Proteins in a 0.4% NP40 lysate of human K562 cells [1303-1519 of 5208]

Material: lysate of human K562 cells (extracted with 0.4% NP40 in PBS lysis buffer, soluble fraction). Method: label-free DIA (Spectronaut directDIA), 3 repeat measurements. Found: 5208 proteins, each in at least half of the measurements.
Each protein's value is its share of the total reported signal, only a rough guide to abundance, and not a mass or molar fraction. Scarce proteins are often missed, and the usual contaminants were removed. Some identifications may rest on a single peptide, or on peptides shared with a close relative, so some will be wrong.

{"Gene": "NMT1", "Protein name": "Glycylpeptide N-tetradecanoyltransferase 1", "Share (%)": 0.014, "Detected in": "3/3"}
{"Gene": "GP1BB", "Protein name": "Platelet glycoprotein Ib beta chain", "Share (%)": 0.014, "Detected in": "3/3"}
{"Gene": "NUP43", "Protein name": "Nucleoporin Nup43", "Share (%)": 0.014, "Detected in": "3/3"}
{"Gene": "UQCRB", "Protein name": "Cytochrome b-c1 complex subunit 7", "Share (%)": 0.014, "Detected in": "3/3"}
{"Gene": "DCTN3", "Protein name": "Dynactin subunit 3", "Share (%)": 0.014, "Detected in": "3/3"}
{"Gene": "NDUFS1", "Protein name": "NADH-ubiquinone oxidoreductase 75 kDa subunit, mitochondrial", "Share (%)": 0.014, "Detected in": "3/3"}
{"Gene": "PRKCB", "Protein name": "Protein kinase C beta type", "Share (%)": 0.014, "Detected in": "3/3"}
{"Gene": "PGK2", "Protein name": "Phosphoglycerate kinase 2", "Share (%)": 0.014, "Detected in": "3/3"}
{"Gene": "COPS4", "Protein name": "COP9 signalosome complex subunit 4", "Share (%)": 0.014, "Detected in": "3/3"}
{"Gene": "AK6", "Protein name": "Adenylate kinase isoenzyme 6", "Share (%)": 0.014, "Detected in": "3/3"}
{"Gene": "BID", "Protein name": "BH3-interacting domain death agonist", "Share (%)": 0.014, "Detected in": "3/3"}
{"Gene": "ADSL", "Protein name": "Adenylosuccinate lyase", "Share (%)": 0.014, "Detected in": "3/3"}
{"Gene": "DPP3", "Protein name": "Dipeptidyl peptidase 3", "Share (%)": 0.014, "Detected in": "3/3"}
{"Gene": "PAFAH1B2", "Protein name": "Platelet-activating factor acetylhydrolase IB subunit alpha2", "Share (%)": 0.014, "Detected in": "3/3"}
{"Gene": "PDCD6", "Protein name": "Programmed cell death protein 6", "Share (%)": 0.013, "Detected in": "3/3"}
{"Gene": "PRRC2C", "Protein name": "Protein PRRC2C", "Share (%)": 0.013, "Detected in": "3/3"}
{"Gene": "LIG1", "Protein name": "DNA ligase 1", "Share (%)": 0.013, "Detected in": "3/3"}
{"Gene": "PRPF31", "Protein name": "U4/U6 small nuclear ribonucleoprotein Prp31", "Share (%)": 0.013, "Detected in": "3/3"}
{"Gene": "LARS2", "Protein name": "Leucine--tRNA ligase, mitochondrial", "Share (%)": 0.013, "Detected in": "3/3"}
{"Gene": "STUB1", "Protein name": "E3 ubiquitin-protein ligase CHIP", "Share (%)": 0.013, "Detected in": "3/3"}
{"Gene": "SPCS3", "Protein name": "Signal peptidase complex subunit 3", "Share (%)": 0.013, "Detected in": "3/3"}
{"Gene": "SNX12", "Protein name": "Sorting nexin-12", "Share (%)": 0.013, "Detected in": "3/3"}
{"Gene": "POMP", "Protein name": "Proteasome maturation protein", "Share (%)": 0.013, "Detected in": "3/3"}
{"Gene": "SPC24", "Protein name": "Kinetochore protein Spc24", "Share (%)": 0.013, "Detected in": "3/3"}
{"Gene": "TCOF1", "Protein name": "Treacle protein", "Share (%)": 0.013, "Detected in": "3/3"}
{"Gene": "GPS1", "Protein name": "COP9 signalosome complex subunit 1", "Share (%)": 0.013, "Detected in": "3/3"}
{"Gene": "XPOT", "Protein name": "Exportin-T", "Share (%)": 0.013, "Detected in": "3/3"}
{"Gene": "SPAG9", "Protein name": "C-Jun-amino-terminal kinase-interacting protein 4", "Share (%)": 0.013, "Detected in": "3/3"}
{"Gene": "SEC13", "Protein name": "Protein SEC13 homolog", "Share (%)": 0.013, "Detected in": "3/3"}
{"Gene": "UBQLN1", "Protein name": "Ubiquilin-1", "Share (%)": 0.013, "Detected in": "3/3"}
{"Gene": "CMAS", "Protein name": "N-acylneuraminate cytidylyltransferase", "Share (%)": 0.013, "Detected in": "3/3"}
{"Gene": "NDUFS8", "Protein name": "NADH dehydrogenase [ubiquinone] iron-sulfur protein 8, mitochondrial", "Share (%)": 0.013, "Detected in": "3/3"}
{"Gene": "SUCLG2", "Protein name": "Succinate--CoA ligase [GDP-forming] subunit beta, mitochondrial", "Share (%)": 0.013, "Detected in": "3/3"}
{"Gene": "ERLIN2", "Protein name": "Erlin-2", "Share (%)": 0.013, "Detected in": "3/3"}
{"Gene": "HNRNPAB", "Protein name": "Heterogeneous nuclear ribonucleoprotein A/B", "Share (%)": 0.013, "Detected in": "3/3"}
{"Gene": "MAGOH", "Protein name": "Protein mago nashi homolog", "Share (%)": 0.013, "Detected in": "3/3"}
{"Gene": "ASH2L", "Protein name": "Set1/Ash2 histone methyltransferase complex subunit ASH2", "Share (%)": 0.013, "Detected in": "3/3"}
{"Gene": "PPP1CA", "Protein name": "Serine/threonine-protein phosphatase PP1-alpha catalytic subunit", "Share (%)": 0.013, "Detected in": "3/3"}
{"Gene": "TBRG4", "Protein name": "FAST kinase domain-containing protein 4", "Share (%)": 0.013, "Detected in": "3/3"}
{"Gene": "KLC1", "Protein name": "Kinesin light chain 1", "Share (%)": 0.013, "Detected in": "3/3"}
{"Gene": "TIMM9", "Protein name": "Mitochondrial import inner membrane translocase subunit Tim9", "Share (%)": 0.013, "Detected in": "3/3"}
{"Gene": "TPR", "Protein name": "Nucleoprotein TPR", "Share (%)": 0.013, "Detected in": "3/3"}
{"Gene": "USP7", "Protein name": "Ubiquitin carboxyl-terminal hydrolase 7", "Share (%)": 0.013, "Detected in": "3/3"}
{"Gene": "NCBP1", "Protein name": "Nuclear cap-binding protein subunit 1", "Share (%)": 0.013, "Detected in": "3/3"}
{"Gene": "PPP2R2A", "Protein name": "Serine/threonine-protein phosphatase 2A 55 kDa regulatory subunit B alpha isoform", "Share (%)": 0.013, "Detected in": "3/3"}
{"Gene": "CBR1", "Protein name": "Carbonyl reductase [NADPH] 1", "Share (%)": 0.013, "Detected in": "3/3"}
{"Gene": "SCFD1", "Protein name": "Sec1 family domain-containing protein 1", "Share (%)": 0.013, "Detected in": "3/3"}
{"Gene": "BCCIP", "Protein name": "BRCA2 and CDKN1A-interacting protein", "Share (%)": 0.013, "Detected in": "3/3"}
{"Gene": "CTSA", "Protein name": "Lysosomal protective protein", "Share (%)": 0.013, "Detected in": "3/3"}
{"Gene": "TPP2", "Protein name": "Tripeptidyl-peptidase 2", "Share (%)": 0.013, "Detected in": "3/3"}
{"Gene": "SPTA1", "Protein name": "Spectrin alpha chain, erythrocytic 1", "Share (%)": 0.013, "Detected in": "3/3"}
{"Gene": "SPTAN1", "Protein name": "Spectrin alpha chain, non-erythrocytic 1", "Share (%)": 0.013, "Detected in": "3/3"}
{"Gene": "ESYT2", "Protein name": "Extended synaptotagmin-2", "Share (%)": 0.013, "Detected in": "3/3"}
{"Gene": "TNPO2", "Protein name": "Transportin-2", "Share (%)": 0.013, "Detected in": "3/3"}
{"Gene": "MLEC", "Protein name": "Malectin", "Share (%)": 0.013, "Detected in": "3/3"}
{"Gene": "SEPTIN2", "Protein name": "Septin-2", "Share (%)": 0.013, "Detected in": "3/3"}
{"Gene": "ITGB1", "Protein name": "Integrin beta-1", "Share (%)": 0.013, "Detected in": "3/3"}
{"Gene": "NKX2-8/NKX2-2", "Protein name": "Homeobox protein Nkx-2.8", "Share (%)": 0.013, "Detected in": "2/3"}
{"Gene": "EFHD2", "Protein name": "EF-hand domain-containing protein D2", "Share (%)": 0.013, "Detected in": "3/3"}
{"Gene": "AHNAK", "Protein name": "Neuroblast differentiation-associated protein AHNAK", "Share (%)": 0.013, "Detected in": "3/3"}
{"Gene": "EIF2B5", "Protein name": "Translation initiation factor eIF2B subunit epsilon", "Share (%)": 0.013, "Detected in": "3/3"}
{"Gene": "SLC25A21", "Protein name": "Mitochondrial 2-oxodicarboxylate carrier", "Share (%)": 0.013, "Detected in": "3/3"}
{"Gene": "CNP", "Protein name": "2',3'-cyclic-nucleotide 3'-phosphodiesterase", "Share (%)": 0.013, "Detected in": "3/3"}
{"Gene": "PLCH1", "Protein name": "1-phosphatidylinositol 4,5-bisphosphate phosphodiesterase eta-1", "Share (%)": 0.013, "Detected in": "3/3"}
{"Gene": "TMED5", "Protein name": "Transmembrane emp24 domain-containing protein 5", "Share (%)": 0.013, "Detected in": "3/3"}
{"Gene": "TRIM25", "Protein name": "E3 ubiquitin/ISG15 ligase TRIM25", "Share (%)": 0.013, "Detected in": "3/3"}
{"Gene": "BTF3L4", "Protein name": "Transcription factor BTF3 homolog 4", "Share (%)": 0.013, "Detected in": "3/3"}
{"Gene": "PLOD1", "Protein name": "Procollagen-lysine,2-oxoglutarate 5-dioxygenase 1", "Share (%)": 0.013, "Detected in": "3/3"}
{"Gene": "AP3S1", "Protein name": "AP-3 complex subunit sigma-1", "Share (%)": 0.013, "Detected in": "3/3"}
{"Gene": "GABARAPL2", "Protein name": "Gamma-aminobutyric acid receptor-associated protein-like 2", "Share (%)": 0.013, "Detected in": "3/3"}
{"Gene": "HUWE1", "Protein name": "E3 ubiquitin-protein ligase HUWE1", "Share (%)": 0.013, "Detected in": "3/3"}
{"Gene": "EXOSC9", "Protein name": "Exosome complex component RRP45", "Share (%)": 0.013, "Detected in": "3/3"}
{"Gene": "CSTF2T", "Protein name": "Cleavage stimulation factor subunit 2 tau variant", "Share (%)": 0.013, "Detected in": "3/3"}
{"Gene": "SUPT5H", "Protein name": "Transcription elongation factor SPT5", "Share (%)": 0.013, "Detected in": "3/3"}
{"Gene": "DCPS", "Protein name": "m7GpppX diphosphatase", "Share (%)": 0.013, "Detected in": "3/3"}
{"Gene": "THOP1", "Protein name": "Thimet oligopeptidase", "Share (%)": 0.013, "Detected in": "3/3"}
{"Gene": "PPP1R7", "Protein name": "Protein phosphatase 1 regulatory subunit 7", "Share (%)": 0.013, "Detected in": "3/3"}
{"Gene": "GRPEL1", "Protein name": "GrpE protein homolog 1, mitochondrial", "Share (%)": 0.013, "Detected in": "3/3"}
{"Gene": "SPCS1", "Protein name": "Signal peptidase complex subunit 1", "Share (%)": 0.012, "Detected in": "3/3"}
{"Gene": "MRPS6", "Protein name": "Small ribosomal subunit protein bS6m", "Share (%)": 0.012, "Detected in": "3/3"}
{"Gene": "DHCR7", "Protein name": "7-dehydrocholesterol reductase", "Share (%)": 0.012, "Detected in": "3/3"}
{"Gene": "RO60", "Protein name": "RNA-binding protein RO60", "Share (%)": 0.012, "Detected in": "3/3"}
{"Gene": "PPIF", "Protein name": "Peptidyl-prolyl cis-trans isomerase F, mitochondrial", "Share (%)": 0.012, "Detected in": "3/3"}
{"Gene": "CDV3", "Protein name": "Protein CDV3 homolog", "Share (%)": 0.012, "Detected in": "3/3"}
{"Gene": "LSS", "Protein name": "Lanosterol synthase", "Share (%)": 0.012, "Detected in": "3/3"}
{"Gene": "HMOX2", "Protein name": "Heme oxygenase 2", "Share (%)": 0.012, "Detected in": "3/3"}
{"Gene": "TIMM50", "Protein name": "Mitochondrial import inner membrane translocase subunit TIM50", "Share (%)": 0.012, "Detected in": "3/3"}
{"Gene": "PDCD10", "Protein name": "Programmed cell death protein 10", "Share (%)": 0.012, "Detected in": "3/3"}
{"Gene": "OXCT1", "Protein name": "Succinyl-CoA:3-ketoacid coenzyme A transferase 1, mitochondrial", "Share (%)": 0.012, "Detected in": "3/3"}
{"Gene": "PPP1R14B", "Protein name": "Protein phosphatase 1 regulatory subunit 14B", "Share (%)": 0.012, "Detected in": "3/3"}
{"Gene": "KPNA3", "Protein name": "Importin subunit alpha-4", "Share (%)": 0.012, "Detected in": "3/3"}
{"Gene": "PRMT3", "Protein name": "Protein arginine N-methyltransferase 3", "Share (%)": 0.012, "Detected in": "3/3"}
{"Gene": "AP3D1", "Protein name": "AP-3 complex subunit delta-1", "Share (%)": 0.012, "Detected in": "3/3"}
{"Gene": "SEC63", "Protein name": "Translocation protein SEC63 homolog", "Share (%)": 0.012, "Detected in": "3/3"}
{"Gene": "TUBA4A", "Protein name": "Tubulin alpha-4A chain", "Share (%)": 0.012, "Detected in": "3/3"}
{"Gene": "TMED9", "Protein name": "Transmembrane emp24 domain-containing protein 9", "Share (%)": 0.012, "Detected in": "3/3"}
{"Gene": "ISOC2", "Protein name": "Isochorismatase domain-containing protein 2", "Share (%)": 0.012, "Detected in": "3/3"}
{"Gene": "GOLGA2", "Protein name": "Golgin subfamily A member 2", "Share (%)": 0.012, "Detected in": "3/3"}
{"Gene": "EIF2B3", "Protein name": "Translation initiation factor eIF2B subunit gamma", "Share (%)": 0.012, "Detected in": "3/3"}
{"Gene": "PHF5A", "Protein name": "PHD finger-like domain-containing protein 5A", "Share (%)": 0.012, "Detected in": "3/3"}
{"Gene": "BYSL", "Protein name": "Bystin", "Share (%)": 0.012, "Detected in": "3/3"}
{"Gene": "IDE", "Protein name": "Insulin-degrading enzyme", "Share (%)": 0.012, "Detected in": "3/3"}
{"Gene": "TRIR", "Protein name": "Telomerase RNA component interacting RNase", "Share (%)": 0.012, "Detected in": "3/3"}
{"Gene": "RIMOC1", "Protein name": "RAB7A-interacting MON1-CCZ1 complex subunit 1", "Share (%)": 0.012, "Detected in": "3/3"}
{"Gene": "CREG1", "Protein name": "Protein CREG1", "Share (%)": 0.012, "Detected in": "3/3"}
{"Gene": "CLINT1", "Protein name": "Clathrin interactor 1", "Share (%)": 0.012, "Detected in": "3/3"}
{"Gene": "CCDC47", "Protein name": "PAT complex subunit CCDC47", "Share (%)": 0.012, "Detected in": "3/3"}
{"Gene": "DCXR", "Protein name": "L-xylulose reductase", "Share (%)": 0.012, "Detected in": "3/3"}
{"Gene": "ROM1", "Protein name": "Rod outer segment membrane protein 1", "Share (%)": 0.012, "Detected in": "2/3"}
{"Gene": "P3H1", "Protein name": "Prolyl 3-hydroxylase 1", "Share (%)": 0.012, "Detected in": "3/3"}
{"Gene": "CCDC43", "Protein name": "Coiled-coil domain-containing protein 43", "Share (%)": 0.012, "Detected in": "3/3"}
{"Gene": "SNU13", "Protein name": "NHP2-like protein 1", "Share (%)": 0.012, "Detected in": "3/3"}
{"Gene": "U2SURP", "Protein name": "U2 snRNP-associated SURP motif-containing protein", "Share (%)": 0.012, "Detected in": "3/3"}
{"Gene": "COPE", "Protein name": "Coatomer subunit epsilon", "Share (%)": 0.012, "Detected in": "3/3"}
{"Gene": "METAP2", "Protein name": "Methionine aminopeptidase 2", "Share (%)": 0.012, "Detected in": "3/3"}
{"Gene": "MAP2K1", "Protein name": "Dual specificity mitogen-activated protein kinase kinase 1", "Share (%)": 0.012, "Detected in": "3/3"}
{"Gene": "PQBP1", "Protein name": "Polyglutamine-binding protein 1", "Share (%)": 0.012, "Detected in": "3/3"}
{"Gene": "ARHGDIB", "Protein name": "Rho GDP-dissociation inhibitor 2", "Share (%)": 0.012, "Detected in": "3/3"}
{"Gene": "NPM3", "Protein name": "Nucleoplasmin-3", "Share (%)": 0.012, "Detected in": "3/3"}
{"Gene": "PUDP", "Protein name": "Pseudouridine-5'-phosphatase", "Share (%)": 0.012, "Detected in": "3/3"}
{"Gene": "TRIP10", "Protein name": "Cdc42-interacting protein 4", "Share (%)": 0.012, "Detected in": "3/3"}
{"Gene": "RELA", "Protein name": "Transcription factor p65", "Share (%)": 0.012, "Detected in": "3/3"}
{"Gene": "GORASP2", "Protein name": "Golgi reassembly-stacking protein 2", "Share (%)": 0.012, "Detected in": "3/3"}
{"Gene": "BCL2L13", "Protein name": "Bcl-2-like protein 13", "Share (%)": 0.012, "Detected in": "3/3"}
{"Gene": "RBM39", "Protein name": "RNA-binding protein 39", "Share (%)": 0.012, "Detected in": "3/3"}
{"Gene": "AKR1C3", "Protein name": "Aldo-keto reductase family 1 member C3", "Share (%)": 0.012, "Detected in": "3/3"}
{"Gene": "EIF2A", "Protein name": "Eukaryotic translation initiation factor 2A", "Share (%)": 0.012, "Detected in": "3/3"}
{"Gene": "OCIAD1", "Protein name": "OCIA domain-containing protein 1", "Share (%)": 0.012, "Detected in": "3/3"}
{"Gene": "SORD", "Protein name": "Sorbitol dehydrogenase", "Share (%)": 0.012, "Detected in": "3/3"}
{"Gene": "SMARCC1", "Protein name": "SWI/SNF complex subunit SMARCC1", "Share (%)": 0.012, "Detected in": "3/3"}
{"Gene": "EXOSC2", "Protein name": "Exosome complex component RRP4", "Share (%)": 0.012, "Detected in": "3/3"}
{"Gene": "GATAD2A", "Protein name": "Transcriptional repressor p66-alpha", "Share (%)": 0.012, "Detected in": "3/3"}
{"Gene": "DDI2", "Protein name": "Protein DDI1 homolog 2", "Share (%)": 0.012, "Detected in": "3/3"}
{"Gene": "PSPC1", "Protein name": "Paraspeckle component 1", "Share (%)": 0.012, "Detected in": "3/3"}
{"Gene": "LAMTOR2", "Protein name": "Ragulator complex protein LAMTOR2", "Share (%)": 0.012, "Detected in": "3/3"}
{"Gene": "DAP3", "Protein name": "Small ribosomal subunit protein mS29", "Share (%)": 0.012, "Detected in": "3/3"}
{"Gene": "FHL3", "Protein name": "Four and a half LIM domains protein 3", "Share (%)": 0.012, "Detected in": "3/3"}
{"Gene": "MOV10", "Protein name": "Helicase MOV-10", "Share (%)": 0.012, "Detected in": "3/3"}
{"Gene": "TKFC", "Protein name": "Triokinase/FMN cyclase", "Share (%)": 0.012, "Detected in": "3/3"}
{"Gene": "PNPO", "Protein name": "Pyridoxine-5'-phosphate oxidase", "Share (%)": 0.012, "Detected in": "3/3"}
{"Gene": "EIF4EBP1", "Protein name": "Eukaryotic translation initiation factor 4E-binding protein 1", "Share (%)": 0.012, "Detected in": "3/3"}
{"Gene": "PLAA", "Protein name": "Phospholipase A-2-activating protein", "Share (%)": 0.012, "Detected in": "3/3"}
{"Gene": "PACSIN2", "Protein name": "Protein kinase C and casein kinase substrate in neurons protein 2", "Share (%)": 0.012, "Detected in": "3/3"}
{"Gene": "BCAT2", "Protein name": "Branched-chain-amino-acid aminotransferase, mitochondrial", "Share (%)": 0.012, "Detected in": "3/3"}
{"Gene": "DBNL", "Protein name": "Drebrin-like protein", "Share (%)": 0.012, "Detected in": "3/3"}
{"Gene": "KEAP1", "Protein name": "Kelch-like ECH-associated protein 1", "Share (%)": 0.012, "Detected in": "3/3"}
{"Gene": "CHUK", "Protein name": "Inhibitor of nuclear factor kappa-B kinase subunit alpha", "Share (%)": 0.012, "Detected in": "3/3"}
{"Gene": "PSMD10", "Protein name": "26S proteasome non-ATPase regulatory subunit 10", "Share (%)": 0.012, "Detected in": "3/3"}
{"Gene": "PTCD3", "Protein name": "Small ribosomal subunit protein mS39", "Share (%)": 0.012, "Detected in": "3/3"}
{"Gene": "MRPL19", "Protein name": "Large ribosomal subunit protein bL19m", "Share (%)": 0.012, "Detected in": "3/3"}
{"Gene": "VPS4A", "Protein name": "Vacuolar protein sorting-associated protein 4A", "Share (%)": 0.012, "Detected in": "3/3"}
{"Gene": "NCAPD2", "Protein name": "Condensin complex subunit 1", "Share (%)": 0.012, "Detected in": "3/3"}
{"Gene": "TXNRD2", "Protein name": "Thioredoxin reductase 2, mitochondrial", "Share (%)": 0.012, "Detected in": "3/3"}
{"Gene": "NCAPH", "Protein name": "Condensin complex subunit 2", "Share (%)": 0.012, "Detected in": "3/3"}
{"Gene": "AP1M1", "Protein name": "AP-1 complex subunit mu-1", "Share (%)": 0.012, "Detected in": "3/3"}
{"Gene": "MACF1", "Protein name": "Microtubule-actin cross-linking factor 1, isoforms 1/2/3/4/5", "Share (%)": 0.012, "Detected in": "3/3"}
{"Gene": "DDX41", "Protein name": "Probable ATP-dependent RNA helicase DDX41", "Share (%)": 0.012, "Detected in": "3/3"}
{"Gene": "TMUB1", "Protein name": "Transmembrane and ubiquitin-like domain-containing protein 1", "Share (%)": 0.012, "Detected in": "3/3"}
{"Gene": "KIF2C", "Protein name": "Kinesin-like protein KIF2C", "Share (%)": 0.012, "Detected in": "3/3"}
{"Gene": "NUMA1", "Protein name": "Nuclear mitotic apparatus protein 1", "Share (%)": 0.012, "Detected in": "3/3"}
{"Gene": "PBRM1", "Protein name": "Protein polybromo-1", "Share (%)": 0.012, "Detected in": "3/3"}
{"Gene": "CDK5", "Protein name": "Cyclin-dependent kinase 5", "Share (%)": 0.012, "Detected in": "3/3"}
{"Gene": "NDUFB9", "Protein name": "NADH dehydrogenase [ubiquinone] 1 beta subcomplex subunit 9", "Share (%)": 0.012, "Detected in": "3/3"}
{"Gene": "GNL1", "Protein name": "Guanine nucleotide-binding protein-like 1", "Share (%)": 0.012, "Detected in": "3/3"}
{"Gene": "AGL", "Protein name": "Glycogen debranching enzyme", "Share (%)": 0.012, "Detected in": "3/3"}
{"Gene": "C11orf54", "Protein name": "Ester hydrolase C11orf54", "Share (%)": 0.012, "Detected in": "3/3"}
{"Gene": "EML2", "Protein name": "Echinoderm microtubule-associated protein-like 2", "Share (%)": 0.012, "Detected in": "3/3"}
{"Gene": "IPO9", "Protein name": "Importin-9", "Share (%)": 0.012, "Detected in": "3/3"}
{"Gene": "MRPS5", "Protein name": "Small ribosomal subunit protein uS5m", "Share (%)": 0.011, "Detected in": "3/3"}
{"Gene": "ZYX", "Protein name": "Zyxin", "Share (%)": 0.011, "Detected in": "3/3"}
{"Gene": "PRPF4", "Protein name": "U4/U6 small nuclear ribonucleoprotein Prp4", "Share (%)": 0.011, "Detected in": "3/3"}
{"Gene": "PPP2R5D", "Protein name": "Serine/threonine-protein phosphatase 2A 56 kDa regulatory subunit delta isoform", "Share (%)": 0.011, "Detected in": "3/3"}
{"Gene": "MVD", "Protein name": "Diphosphomevalonate decarboxylase", "Share (%)": 0.011, "Detected in": "3/3"}
{"Gene": "CAPN2", "Protein name": "Calpain-2 catalytic subunit", "Share (%)": 0.011, "Detected in": "3/3"}
{"Gene": "PNO1", "Protein name": "RNA-binding protein PNO1", "Share (%)": 0.011, "Detected in": "3/3"}
{"Gene": "FIP1L1", "Protein name": "Pre-mRNA 3'-end-processing factor FIP1", "Share (%)": 0.011, "Detected in": "3/3"}
{"Gene": "MRPS28", "Protein name": "Small ribosomal subunit protein bS1m", "Share (%)": 0.011, "Detected in": "3/3"}
{"Gene": "CHLSN", "Protein name": "Protein cholesin", "Share (%)": 0.011, "Detected in": "3/3"}
{"Gene": "AHCYL2", "Protein name": "Adenosylhomocysteinase 3", "Share (%)": 0.011, "Detected in": "3/3"}
{"Gene": "ENOPH1", "Protein name": "Enolase-phosphatase E1", "Share (%)": 0.011, "Detected in": "3/3"}
{"Gene": "AARS2", "Protein name": "Alanine--tRNA ligase, mitochondrial", "Share (%)": 0.011, "Detected in": "3/3"}
{"Gene": "NDUFV1", "Protein name": "NADH dehydrogenase [ubiquinone] flavoprotein 1, mitochondrial", "Share (%)": 0.011, "Detected in": "3/3"}
{"Gene": "NOB1", "Protein name": "RNA-binding protein NOB1", "Share (%)": 0.011, "Detected in": "3/3"}
{"Gene": "NUDT3", "Protein name": "Diphosphoinositol polyphosphate phosphohydrolase 1", "Share (%)": 0.011, "Detected in": "3/3"}
{"Gene": "IQGAP2", "Protein name": "Ras GTPase-activating-like protein IQGAP2", "Share (%)": 0.011, "Detected in": "3/3"}
{"Gene": "RHOT2", "Protein name": "Mitochondrial Rho GTPase 2", "Share (%)": 0.011, "Detected in": "3/3"}
{"Gene": "RHOG", "Protein name": "Rho-related GTP-binding protein RhoG", "Share (%)": 0.011, "Detected in": "3/3"}
{"Gene": "ITPA", "Protein name": "Inosine triphosphate pyrophosphatase", "Share (%)": 0.011, "Detected in": "3/3"}
{"Gene": "TBCC", "Protein name": "Tubulin-specific chaperone C", "Share (%)": 0.011, "Detected in": "3/3"}
{"Gene": "IFT25", "Protein name": "Intraflagellar transport protein 25 homolog", "Share (%)": 0.011, "Detected in": "3/3"}
{"Gene": "ZC3H18", "Protein name": "Zinc finger CCCH domain-containing protein 18", "Share (%)": 0.011, "Detected in": "3/3"}
{"Gene": "MSH2", "Protein name": "DNA mismatch repair protein Msh2", "Share (%)": 0.011, "Detected in": "3/3"}
{"Gene": "ARMC1", "Protein name": "Armadillo repeat-containing protein 1", "Share (%)": 0.011, "Detected in": "3/3"}
{"Gene": "NOMO3/NOMO2", "Protein name": "BOS complex subunit NOMO3", "Share (%)": 0.011, "Detected in": "2/3"}
{"Gene": "DARS2", "Protein name": "Aspartate--tRNA ligase, mitochondrial", "Share (%)": 0.011, "Detected in": "3/3"}
{"Gene": "CAB39L", "Protein name": "Calcium-binding protein 39-like", "Share (%)": 0.011, "Detected in": "3/3"}
{"Gene": "P4HA1", "Protein name": "Prolyl 4-hydroxylase subunit alpha-1", "Share (%)": 0.011, "Detected in": "3/3"}
{"Gene": "MRPL58", "Protein name": "Large ribosomal subunit protein mL62", "Share (%)": 0.011, "Detected in": "3/3"}
{"Gene": "IDH3B", "Protein name": "Isocitrate dehydrogenase [NAD] subunit beta, mitochondrial", "Share (%)": 0.011, "Detected in": "3/3"}
{"Gene": "HYPK", "Protein name": "Huntingtin-interacting protein K", "Share (%)": 0.011, "Detected in": "3/3"}
{"Gene": "PRKAA1", "Protein name": "5'-AMP-activated protein kinase catalytic subunit alpha-1", "Share (%)": 0.011, "Detected in": "3/3"}
{"Gene": "LYPLA2", "Protein name": "Acyl-protein thioesterase 2", "Share (%)": 0.011, "Detected in": "3/3"}
{"Gene": "IGF2BP2", "Protein name": "Insulin-like growth factor 2 mRNA-binding protein 2", "Share (%)": 0.011, "Detected in": "3/3"}
{"Gene": "MRPL22", "Protein name": "Large ribosomal subunit protein uL22m", "Share (%)": 0.011, "Detected in": "3/3"}
{"Gene": "POLR2E", "Protein name": "DNA-directed RNA polymerases I, II, and III subunit RPABC1", "Share (%)": 0.011, "Detected in": "3/3"}
{"Gene": "RALB", "Protein name": "Ras-related protein Ral-B", "Share (%)": 0.011, "Detected in": "3/3"}
{"Gene": "CTBP1", "Protein name": "C-terminal-binding protein 1", "Share (%)": 0.011, "Detected in": "3/3"}
{"Gene": "GAR1", "Protein name": "H/ACA ribonucleoprotein complex subunit 1", "Share (%)": 0.011, "Detected in": "3/3"}
{"Gene": "PDE12", "Protein name": "2',5'-phosphodiesterase 12", "Share (%)": 0.011, "Detected in": "3/3"}
{"Gene": "RBM8A", "Protein name": "RNA-binding protein 8A", "Share (%)": 0.011, "Detected in": "3/3"}
{"Gene": "TIMM8B", "Protein name": "Mitochondrial import inner membrane translocase subunit Tim8 B", "Share (%)": 0.011, "Detected in": "3/3"}
{"Gene": "CMC2", "Protein name": "COX assembly mitochondrial protein 2 homolog", "Share (%)": 0.011, "Detected in": "3/3"}
{"Gene": "BRIX1", "Protein name": "Ribosome biogenesis protein BRX1 homolog", "Share (%)": 0.011, "Detected in": "3/3"}
{"Gene": "RECQL", "Protein name": "ATP-dependent DNA helicase Q1", "Share (%)": 0.011, "Detected in": "3/3"}
{"Gene": "PUS1", "Protein name": "Pseudouridylate synthase 1 homolog", "Share (%)": 0.011, "Detected in": "3/3"}
{"Gene": "DHODH", "Protein name": "Dihydroorotate dehydrogenase (quinone), mitochondrial", "Share (%)": 0.011, "Detected in": "3/3"}
{"Gene": "TFR2", "Protein name": "Transferrin receptor protein 2", "Share (%)": 0.011, "Detected in": "3/3"}